Kinectin 1 (KTN1), Canis lupus [A0A5F4CIB2]

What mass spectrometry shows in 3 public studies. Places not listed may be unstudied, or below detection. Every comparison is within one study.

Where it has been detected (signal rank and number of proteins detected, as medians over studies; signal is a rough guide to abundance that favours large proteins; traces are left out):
- MDCK cells (Canis lupus familiaris with Influenza A virus); rank 230 of 1300 (1 study)
- SI-6 cells (Canis lupus familiaris with Influenza A virus); rank 260 of 1300 (1 study)
- endothelial colony-forming cells; rank 620 of 7200 (1 study)

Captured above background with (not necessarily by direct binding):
- anti-GFP pull-downs from MDCK-C7 cells expressing tagged human claudins or GFP | claudin 18.2 pull-down vs GFP alone | 3.9-fold (n=4)